Rattus norvegicus Ppial4g (Peptidyl-prolyl cis-trans isomerase)

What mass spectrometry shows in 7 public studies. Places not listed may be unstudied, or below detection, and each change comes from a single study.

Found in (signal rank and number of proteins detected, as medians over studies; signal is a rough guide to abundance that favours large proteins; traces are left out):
- bone marrow mesenchymal stromal cells  #210 of 7300 (1 study)
- PC12 cells  #420 of 3600 (1 study)
- testis  #1500 of 4400 (2 studies, 1300 to 1800)
- NR8383 cells  #2500 of 6000 (1 study)
- kidney  #3300 of 6200 (2 studies, 1700 to 4800)
- lung  #4300 of 7600 (2 studies, 2100 to 6400)

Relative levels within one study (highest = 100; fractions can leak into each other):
- kidney 100, testis 92, lung 65, skeletal muscle 35

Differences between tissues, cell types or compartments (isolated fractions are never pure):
- lung vs kidney [Rattus norvegicus]: 1.6× lower (n=4)
- leg muscle vs kidney [Rattus norvegicus]: 2.6× lower (n=4)